**Glyoxalase domain containing 4 (GLOD4) in Chlorocebus sabaeus [A0A0D9RP53]**

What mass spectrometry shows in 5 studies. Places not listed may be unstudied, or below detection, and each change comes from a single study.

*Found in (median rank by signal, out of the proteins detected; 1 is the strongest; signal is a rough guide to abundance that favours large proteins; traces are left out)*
- Vero E6 cells	rank 610 of 5100 (2 studies, 350 to 870)
- COS-7 cells	rank 1100 of 7900 (1 study)
- Vero E6 cells (Chlorocebus sabaeus with Severe acute respiratory syndrome coronavirus 2)	rank 860 of 4300 (4 studies, 300 to 1900)